**CCT6A (T-complex protein 1 subunit zeta 1) in Arabidopsis thaliana**

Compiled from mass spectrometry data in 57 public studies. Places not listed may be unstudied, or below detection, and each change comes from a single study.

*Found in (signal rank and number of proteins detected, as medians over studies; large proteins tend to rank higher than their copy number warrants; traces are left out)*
• embryo; #130 of 1900 (1 study)
• root; #340 of 5700 (6 studies, 180 to 1600)
• cell suspension culture; #320 of 4800 (1 study)
• cultured cells; #300 of 3500 (3 studies, 190 to 600)
• shoot; #560 of 4400 (5 studies, 380 to 2200)
• rosette; #580 of 3800 (3 studies, 530 to 1100)
• leaf epidermis; #580 of 3700 (1 study)
• leaf epidermis (Arabidopsis thaliana with Fusarium graminearum); #610 of 3600 (1 study)
• seed; #710 of 4600 (2 studies, 700 to 720)
• seedling; #720 of 3900 (18 studies, middle half 570 to 1200)
• dry seed; #700 of 2800 (1 study)
• leaf; #740 of 3000 (7 studies, 440 to 1200)
• whole plant; #930 of 4600 (5 studies, 330 to 4200)
• seedling (Arabidopsis thaliana with Actinacidiphila bryophytorum); #690 of 2400 (1 study)
• seedling (Arabidopsis thaliana with Actinacidiphila cocklensis); #730 of 2400 (1 study)
• mature pollen; #1400 of 3700 (1 study)

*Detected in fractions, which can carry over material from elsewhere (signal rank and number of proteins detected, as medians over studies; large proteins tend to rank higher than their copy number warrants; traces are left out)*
• cell suspension culture, soluble fraction; #330 of 6000 (1 study)
• cotyledon, soluble fraction; #300 of 1800 (1 study)
• inflorescence, nuclei-enriched extract; #450 of 3200 (1 study)
• seed, monosomes; #1200 of 6300 (1 study)
• seed, polysomes; #1200 of 6400 (1 study)

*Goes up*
• leaves of hydroponically grown Arabidopsis thaliana plants carrying dexamethasone-inducible Agrobacterium ipt (DEX:IPT); cold (5 °C, 7 days) at low light vs 20 °C at standard light, both with dexamethasone: 2.4-fold
• leaves of hydroponically grown Arabidopsis thaliana plants carrying dexamethasone-inducible Agrobacterium ipt (DEX:IPT); cold (5 °C, 7 days) in the dark vs 20 °C at standard light, both with dexamethasone: 1.9-fold

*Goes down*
• seeds of Arabidopsis thaliana Col-0; 72 h vs 48 h after imbibition: 1.8-fold (n=3)
• whole seedlings of Arabidopsis thaliana Col-0 grown 3 days in the dark; 24 h white light vs 0 h (etiolated): 1.7-fold (n=3)
• whole seedlings of Arabidopsis thaliana Col-0 grown 3 days in the dark; 48 h white light vs 0 h (etiolated): 1.6-fold (n=3)
• whole seedlings of Arabidopsis thaliana Col-0 grown 3 days in the dark; 72 h white light vs 0 h (etiolated): 1.6-fold (n=3)
• whole seedlings of Arabidopsis thaliana Col-0 grown 3 days in the dark; 96 h white light vs 0 h (etiolated): 2.8-fold (n=3)

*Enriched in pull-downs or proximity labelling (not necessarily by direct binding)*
• anti-GFP pull-downs from three-week-old Arabidopsis thaliana plants; SWP73B-YFP pull-down vs YFP-only control: 3.1-fold (n=6)
• anti-GFP pull-downs from three-week-old Arabidopsis thaliana plants; SWP73A-YFP pull-down vs YFP-only control: 2.9-fold (n=6)
• anti-GFP pull-downs from 5-day-old Arabidopsis thaliana seedlings; TML-GFP pull-down vs Col-0 control pull-down: quantified only in TML-GFP bait (n=3)
• anti-GFP pull-downs from 5-day-old Arabidopsis thaliana seedlings; TML-AP-2μ-linker-GFP pull-down vs Col-0 control pull-down: quantified only in TML-AP2u-linker-GFP bait (n=3)

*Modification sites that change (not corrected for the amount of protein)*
• K64 ubiquitination (K-ε-GG) (Q9M888): 10-day-old Arabidopsis thaliana seedlings; dexamethasone (10 µM, 6 h, VND7 induction) vs mock, in VND7-VP16-GR line: 1.6-fold lower (n=4)